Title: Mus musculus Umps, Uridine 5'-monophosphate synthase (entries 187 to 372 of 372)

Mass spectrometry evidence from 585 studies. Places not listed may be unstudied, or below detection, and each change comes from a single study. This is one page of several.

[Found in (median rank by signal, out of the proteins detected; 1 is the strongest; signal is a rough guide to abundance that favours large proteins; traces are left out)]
monocytic MDSCs  rank 1300 of 1900 (1 study)
3T3-L1 adipocytes  rank 1600 of 3000 (1 study)
macrophages  rank 2200 of 5500 (2 studies, 2100 to 2300)
Hoxb8-derived macrophages  rank 2100 of 5100 (2 studies, 1800 to 2400)
cortical cultures  rank 1900 of 4200 (1 study)
neural retina  rank 2300 of 6200 (2 studies, 2000 to 2700)
bone marrow-derived dendritic cells  rank 1700 of 3200 (1 study)
Paneth cells  rank 2000 of 4600 (1 study)
morula  rank 2000 of 4300 (2 studies, 1400 to 2600)
8-cell embryo  rank 1900 of 3900 (2 studies, 1200 to 2500)
cancer-associated fibroblasts  rank 2200 of 5500 (1 study)
cortical thymic epithelial cells  rank 1600 of 2900 (1 study)
heart  rank 2300 of 5900 (7 studies, 2000 to 3900)
back skin  rank 1800 of 3600 (1 study)
Paneth cells (Mus musculus with Salmonella enterica)  rank 2100 of 4600 (1 study)
blood basophils  rank 1900 of 3700 (1 study)
inhibitory forebrain neurons  rank 1900 of 3800 (1 study)
oocytes and preimplantation embryos  rank 1600 of 2600 (1 study)
intestinal epithelial cells  rank 2600 of 7300 (1 study)
colon  rank 2100 of 4400 (8 studies, middle half 1900 to 2600)
colon epithelial cells  rank 2400 of 5800 (4 studies, 520 to 3000)
cecum  rank 2100 of 4200 (1 study)
paw skin  rank 2600 of 6900 (2 studies, 2200 to 3100)
synovial fluid cells  rank 1800 of 3100 (1 study)
lymph node fibroblastic reticular cells  rank 1700 of 2800 (1 study)
skeletal muscle  rank 2400 of 5100 (4 studies, 2000 to 4200)
thalamus  rank 3100 of 8800 (1 study)
lung  rank 2700 of 6300 (13 studies, middle half 2200 to 3300)
blood plasma  rank 1700 of 2400 (1 study)
brown adipose tissue  rank 2300 of 4700 (7 studies, 1500 to 2900)
primary hepatocytes  rank 2400 of 4900 (2 studies, 1400 to 3400)
forepaw  rank 2000 of 3500 (1 study)
peripheral nerve  rank 1900 of 2900 (1 study)
forebrain  rank 3000 of 7600 (1 study)
glomeruli  rank 3400 of 9700 (1 study)
heart left ventricle  rank 2500 of 5100 (2 studies, 2200 to 2800)
dentate gyrus granule cell layer  rank 2100 of 3700 (1 study)
subcutaneous white adipose tissue  rank 2800 of 6100 (3 studies, 1300 to 3400)
C2C12 myotubes  rank 2200 of 3800 (3 studies, 1800 to 4200)
left atrium  rank 2700 of 5500 (1 study)
4-cell embryo  rank 2200 of 3600 (2 studies, 1400 to 3000)
intestinal crypts  rank 2300 of 4100 (1 study)
peritoneal mast cells  rank 2500 of 4700 (1 study)
hippocampal CA pyramidal cell layer  rank 2300 of 3800 (1 study)
kidney glomerulus  rank 3500 of 8800 (1 study)
epididymal white adipose tissue  rank 2700 of 5500 (4 studies, 770 to 3300)
forebrain excitatory neurons  rank 2500 of 4700 (1 study)
sublingual gland  rank 2300 of 3900 (1 study)
MII oocytes  rank 2700 of 5200 (2 studies, 2200 to 3200)
cerebellum  rank 2900 of 6000 (7 studies, 1500 to 3700)
brain endothelial cells  rank 3200 of 7200 (1 study)
calvarial osteoblasts  rank 2600 of 4800 (1 study)
peritoneal macrophages  rank 3100 of 6800 (1 study)
hippocampus  rank 2900 of 5900 (18 studies, middle half 2600 to 3500)
retina  rank 2600 of 4800 (7 studies, 1200 to 3900)
KP-1 cells  rank 2300 of 3600 (1 study)
late 2-cell embryo  rank 2800 of 5200 (2 studies, 2300 to 3300)
submandibular gland  rank 2400 of 3900 (1 study)
brain  rank 3000 of 6000 (26 studies, middle half 2500 to 3400)
adipose tissue  rank 3100 of 6500 (1 study)
prefrontal cortex  rank 3100 of 6300 (2 studies)
right ventricle  rank 2800 of 5000 (2 studies, 2700 to 2800)
peritoneal exudate cells  rank 2700 of 4700 (1 study)
small intestine epithelium  rank 2600 of 4200 (2 studies, 1900 to 3300)
dorsal root ganglion  rank 3800 of 8800 (2 studies, 3300 to 4400)
nucleus pulposus  rank 2700 of 4300 (1 study)
colon epithelium (Mus musculus with Citrobacter rodentium)  rank 3200 of 6300 (1 study)
late 1-cell embryo  rank 3000 of 5200 (2 studies, 2500 to 3500)
nucleus accumbens  rank 3000 of 5400 (1 study)
mast cells  rank 3300 of 6600 (1 study)
thoracic aorta  rank 3700 of 7900 (1 study)
astrocytes  rank 3400 of 6800 (2 studies, 3100 to 3800)
cerebral cortex  rank 3400 of 6800 (7 studies, 1500 to 3600)
left ventricle  rank 2900 of 4900 (2 studies, 2600 to 3300)
right atrium  rank 3200 of 5500 (2 studies, 2800 to 3600)
striatum  rank 3300 of 5800 (6 studies, 1400 to 4800)
diaphragm  rank 3500 of 6100 (1 study)
hypothalamus  rank 3800 of 6300 (5 studies, 2200 to 3900)
gonadal white adipocytes  rank 4100 of 7600 (1 study)
hippocampal neurons  rank 4200 of 7300 (2 studies, 3300 to 5200)

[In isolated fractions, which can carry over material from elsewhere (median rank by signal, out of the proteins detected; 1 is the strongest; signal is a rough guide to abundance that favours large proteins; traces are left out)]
embryonic stem cells, nucleus  rank 330 of 4200 (1 study)
embryonic stem cells, cytosol  rank 330 of 3300 (1 study)
bone marrow, cytoplasm  rank 610 of 7300 (1 study)
E0771 LM2 cells, plasma membrane  rank 430 of 3300 (1 study)
stem cells, chromatin  rank 520 of 4300 (1 study)
C2C12 cells, cytoplasm  rank 750 of 6900 (1 study)
brain endothelial cells, extracellular vesicles  rank 680 of 4900 (1 study)
liver, post-nuclear supernatant  rank 690 of 3800 (1 study)
embryonic stem cells, chromatin  rank 850 of 5700 (2 studies, 700 to 1000)
pancreas, soluble fraction  rank 730 of 4000 (1 study)
hepatic stellate cells, cytosol  rank 660 of 3100 (1 study)
small intestinal epithelial cells, cytosol  rank 860 of 4900 (1 study)
mesothelial cells, cytosol  rank 860 of 4200 (1 study)
epiblast stem cells, chromatin  rank 840 of 4000 (1 study)
MH-S cells, extracellular vesicles  rank 900 of 4300 (1 study)
liver, cytoplasm  rank 1300 of 6600 (1 study)
early differentiated embryonic stem cells, chromatin  rank 1200 of 4200 (1 study)
bone marrow neutrophils, neutrophil extracellular traps  rank 1300 of 4600 (1 study)
brain microvessels, microvascular fragments  rank 2000 of 9100 (1 study)
cerebral cortex, cytosol  rank 2300 of 8200 (1 study)
bone marrow, membranes  rank 2400 of 8500 (1 study)

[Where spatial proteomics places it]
actin-binding proteins  cortical neurons
cytoplasm  liver

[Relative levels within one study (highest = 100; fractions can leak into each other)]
liver 100, kidney 66, brain 51
thymus 100, spleen 42, kidney 4
blastocyst 100, 8-cell embryo 68, morula 67, 4-cell embryo 48, down to late 1-cell embryo 37
liver 100, kidney 63, brain 43
bone marrow 100, spleen 81, liver 64, stomach 44, down to brain 26
fractions of neural stem cells: cytosol 100, whole 50, nucleus 4
fractions of 4T1 cells: large extracellular vesicles 100, small extracellular vesicles 92, blebbisomes 60, 2800 g pellet 35, down to motile vesicles 12

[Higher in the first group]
primary B cells from mouse lymph nodes, activated in culture | LPS + IL-4 stimulation vs naive | 2.7× (n=3)
primary B cells from mouse lymph nodes | activated vs naive | 2.7× (n=3)
CD19+ B cells sorted from lymph nodes of adult C57BL/6 mice | LPS and IL-4 (24 h) vs naive | 2.4× (n=3)
B cells purified from lymph nodes of adult C57BL/6 mice | anti-CD40 + IL-4 (40 h) vs naive | 2.7× (n=3)
B cells purified from lymph nodes of adult C57BL/6 mice | anti-IgM (40 h) vs naive | 3.2× (n=3)
B cells purified from lymph nodes of adult C57BL/6 mice | anti-IgM + anti-CD40 (40 h) vs naive | 3.9× (n=3)
B cells purified from lymph nodes of adult C57BL/6 mice | anti-IgM + anti-CD40 + IL-4 (40 h) vs naive | 3.9× (n=3)
B cells purified from lymph nodes of adult C57BL/6 mice | anti-IgM + IL-4 (40 h) vs naive | 3.4× (n=3)
blastocysts from C57BL/6J female x PWK/PhJ male mice, cultured in vitro from 8-cell embryos vs full-grown oocytes of C57BL/6J female mice | blastocyst vs full-grown oocyte | 3× (n=2)
cultured Kras-driven mouse cancer cells (PMXS vector control line) | interferon gamma vs untreated | 1.3× (n=3)
naive CD4 T cells sorted from lymph nodes of mice | 24 h anti-CD3/CD28 activation vs resting, wild type | 4.3× (n=3)
CD8+ T cells from wild-type mice | CD3/CD28 stimulation for 48 h vs not stimulated, Foxk1 knockout | 3.2× (n=4)
corpus callosum of mice | lysolecithin lesion at 7 dpi vs no injection | 1.5× (n=4)
mouse embryonic fibroblasts and early iPSC colonies during reprogramming with Yamanaka factors | day 3 vs day 0 of reprogramming, wild-type | 2.1× (n=3)
mouse embryonic fibroblasts and early iPSC colonies during reprogramming with Yamanaka factors | day 3 vs day 0 of reprogramming, CYLD-deficient | 2.7× (n=3)
mouse embryonic stem cells (E14TG2a) differentiated towards epiblast-like cells | 48 h of epiblast-like cell induction vs untreated | 1.5× (n=4)
mouse E14Tg2a embryonic stem cells | epiblast-like stem cells (72 h) vs 2iL ground state | 1.6× (n=3)
epididymal visceral white adipose tissue of mice | 8 weeks high-fat diet vs 8 weeks regular chow | 12× (n=5)
epididymal visceral white adipose tissue of mice | 4 weeks high-fat diet then 4 weeks chow vs 8 weeks regular chow | 9.1× (n=5)
immortalized mouse macrophages with CRISPR MARCKS knockout | LPS (24 h) vs untreated, in MARCKS knockout cells | 1.5× (n=3)
mouse kidney medullary (KM) cells | ethanol vs untreated, in wild-type cells | 2.2× (n=3)
mouse kidney medullary (KM) cells | ethanol vs untreated, in Bbs4 knockout cells | 1.8× (n=3)
liver of mice | old (19-21 months) vs young adult (3-4 months) | 1.6× (n=5)
cytoplasmic fraction of livers from 3-month-old C57BL/6 mice | hepatocyte-specific Atg7 knockout vs control | 2.6×
naive CD4+ T cells purified from spleens of mice | 24 h activation with anti-CD3/CD28 vs resting, young mice | 4.8× (n=3)
primary hepatocytes isolated from liver of adult male C57BL/6NTac mice and 2D-cultured vs liver of adult male C57BL/6NTac mice | 24 h 2D culture of primary hepatocytes vs whole liver | 2.7× (n=8)
serum-free conditioned medium of mouse RAW264.7 macrophage cells | DMXAA (4 h) vs DMSO | 3.4× (n=3)
sorted blood reticulocytes of mice | Ube2h conditional knockout vs wild type | 1.3× (n=3)
sorted blood reticulocytes of mice | Ypel5 conditional knockout vs wild type | 1.4× (n=3)
sorted blood reticulocytes of mice | Ube2h conditional knockout (Vav1-Cre) vs wild type | 1.5× (n=3)
sorted blood reticulocytes of mice | Maea conditional knockout (Vav1-Cre) vs wild type | 1.5× (n=2)
right ventricle of mice | Pkp2 conditional knockout vs control | 1.5× (n=5)
flow-sorted splenic CD4+ T cells from Plasmodium chabaudi-infected mice at day 6 of infection | activated (CD11a-positive) vs control (CD11a-negative) CD4+ T cells, in wild-type mice | 2.5× (n=3)
flow-sorted splenic CD4+ T cells from Plasmodium chabaudi-infected mice at day 6 of infection | activated (CD11a-positive) vs control (CD11a-negative) CD4+ T cells, in P2rx7 knockout mice | 3.4× (n=3)

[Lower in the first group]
primary B cells from mouse lymph nodes | MYCi361 vs untreated, both activated | 1.5× (n=3)
single pre-implantation mouse embryos | mTOR inhibitor (5 days) vs normal E4.5 | 1.6× (n=4)
brain of C57BL/6J mice | 4 weeks vs 1 week of age | 1.6× (n=9)
EpCAM+ colonic epithelial cells sorted from distal colon of C57BL/6 mice | wild-type C. rodentium-attached cells (6 dpi) vs uninfected | 1.3× (n=3)
EpCAM+ colonic epithelial cells sorted from distal colon of C57BL/6 mice | CRM12 C. rodentium-attached cells (6 dpi) vs uninfected | 1.3× (n=3)
ribosome-associated proteins enriched by RAPIDASH from mouse E14 embryonic stem cells vs ribosome-containing sucrose cushion pellet from mouse E14 embryonic stem cells | RAPIDASH eluate vs sucrose cushion pellet | 2.3× (n=3)
heart tissue of mice | heterozygous Chchd10 mutant knock-in vs wild type | 1.6× (n=4)
neutrophils differentiated from mouse Hoxb8 cells for 4 days vs mouse Hoxb8 cell-derived progenitors, before differentiation | day 4 neutrophils vs day 0 progenitors, control cells | 2.1× (n=3)
mini-gut organoids grown from mouse Lgr5+ intestinal stem cells in Matrigel | differentiated enterocyte-like state (Wnt inhibition with IWP-2) vs crypt-like state (Wnt stimulation with CHIR99021) | 1.6× (n=3)
mini-gut organoids grown in Matrigel from mouse Lgr5+ intestinal stem cells | differentiated (Wnt inhibition, IWP-2) vs crypt-like (Wnt stimulation, CHIR99021) | 1.6× (n=3)
livers of adult female mice after 24 h fasting | hepatocyte Tsc1 knockout with RagA GTP vs wild type | 1.3× (n=4)
cultured primary mouse mast cells | IL-4 vs untreated | 1.8× (n=4)
cultured primary mouse mast cells | IgE and IL-4 vs untreated | 2.1× (n=4)
mouse embryonic fibroblast (MEF) cells | osmotic stress (sucrose 450 mosm/L, 24 h) vs control medium, both mock transfected | 2× (n=5)
mouse embryonic fibroblast (MEF) cells | osmotic stress (sucrose 450 mosm/L, 24 h) vs control medium, both Bpgm knockdown | 1.9× (n=5)
neocortex lysate of CD-1 mice | E15.5 vs E14 | 1.7× (n=3)
oocytes isolated from mouse ovaries | postnatal day 5 vs day 2 | 2.3× (n=6)
oocytes isolated from mouse ovaries | postnatal day 15 vs day 10 | 1.5× (n=6)
primary myoblasts isolated from mouse gastrocnemius muscle and expanded in culture | ERK inhibitor (24 h) vs DMSO | 3.5× (n=3)
sorted male germ cells from mouse testis | zygotene vs leptotene spermatocytes | 1.6× (n=3)

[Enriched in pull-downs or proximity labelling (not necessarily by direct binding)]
Strep-Tactin pull-downs from short-term expanded primary CD4+ T cells of mice | CD5-OST pull-down vs wild-type control pull-down, not stimulated | 14× (n=3)
Strep-Tactin pull-downs from short-term expanded primary CD4+ T cells of mice | CD5-OST pull-down vs wild-type control pull-down, anti-CD3 and anti-CD4 stimulation for 30 s | 23× (n=3)
Strep-Tactin pull-downs from short-term expanded primary CD4+ T cells of mice | CD5-OST pull-down vs wild-type control pull-down, anti-CD3 and anti-CD4 stimulation for 120 s | 15× (n=3)
Strep-Tactin pull-downs from short-term expanded primary CD4+ T cells of mice | CD5-OST pull-down vs wild-type control pull-down, anti-CD3 and anti-CD4 stimulation for 300 s | 11× (n=3)
anti-FLAG pull-downs from Atg7 knockout mouse embryonic fibroblasts | ATG7(2) pull-down vs empty vector pull-down | 2.2× (n=3)

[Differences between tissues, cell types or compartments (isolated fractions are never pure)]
extracellular vesicles from mouse 4T1 breast cancer cells | MoVes vs small EVs | 6.8× lower (n=3)
extracellular vesicles from mouse 4T1 breast cancer cells | MoVes vs large EVs | 9.7× lower (n=3)
Mus musculus | distal vs proximal colon epithelium | 1.5× higher (n=4)
Mus musculus | kidney vs brain | 1.5× higher (n=2)
Mus musculus nuclear extract | kidney vs liver, ZT4 | 1.9× lower (n=3)
Mus musculus | liver vs brain | 1.9× higher (n=2)
Mus musculus | liver vs brain | 2.3× higher (n=2)
Mus musculus nuclear extract | lung vs liver, ZT10 | 4.8× lower (n=3)
mouse neural stem cells | nucleus vs whole cell input | 11× lower (n=4)
mouse neural stem cells | nucleus vs cytosol | 22× lower (n=4)
Mus musculus | pDC vs cDC1 | 2.5× lower (n=4)
Mus musculus | pDC vs cDC2 | 1.6× lower (n=4)
Mus musculus T-cell blasts | TIS vs parental cell lysate | 4.7× lower (n=3)
Mus musculus T-cell blasts | exosomes vs parental cell lysate | 6.9× lower (n=3)
Mus musculus T-cell blasts | TIS vs parental cell lysate | 2.4× lower (n=3)
Mus musculus T-cell blasts | exosomes vs parental cell lysate | 2.9× lower (n=3)
Mus musculus | thymus vs spleen | 2× higher (n=3)